Title: Acetyl-coenzyme A carboxylase carboxyl transferase subunit beta (accD) in Proteus mirabilis

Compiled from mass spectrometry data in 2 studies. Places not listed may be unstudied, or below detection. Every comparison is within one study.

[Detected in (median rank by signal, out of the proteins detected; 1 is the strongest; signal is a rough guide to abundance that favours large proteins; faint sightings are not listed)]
biofilm (Proteus mirabilis with Escherichia coli with Enterococcus faecalis) [#620 of 5700 (1 study)]
biofilm (Proteus mirabilis with Escherichia coli) [#650 of 5300 (1 study)]
biofilm (Proteus mirabilis with Enterococcus faecalis) [#690 of 5000 (1 study)]
cultured cells [#430 of 1700 (1 study)]